== Rattus norvegicus Nr2c1, Nuclear receptor subfamily 2 group C member 1 ==

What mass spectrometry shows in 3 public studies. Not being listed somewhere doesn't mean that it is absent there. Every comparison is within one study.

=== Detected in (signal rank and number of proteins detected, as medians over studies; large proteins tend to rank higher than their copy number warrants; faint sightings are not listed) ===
* cultured neuronal cells  #2900 of 6300 (1 study)
* INS-1E cells  #6100 of 10000 (1 study)

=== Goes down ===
* rat INS-1E insulinoma cells | thapsigargin 200 nM (24 h) vs untreated | 1.5-fold (n=2)

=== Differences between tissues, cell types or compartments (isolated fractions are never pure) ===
* Rattus norvegicus INS-1E cells | nucleus vs total lysate | 2.3-fold higher (n=3)